Naf1 H/ACA ribonucleoprotein complex non-core subunit NAF1, Rattus norvegicus [Q52KK4]

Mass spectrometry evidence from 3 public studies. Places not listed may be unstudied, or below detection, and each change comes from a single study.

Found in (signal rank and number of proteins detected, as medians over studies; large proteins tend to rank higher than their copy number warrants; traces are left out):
- RCS cells; rank 1400 of 3400 (1 study)
- heart primordium; rank 3100 of 7200 (1 study)
- hippocampus; rank 2500 of 4000 (1 study)
- primitive heart tube; rank 3900 of 7100 (1 study)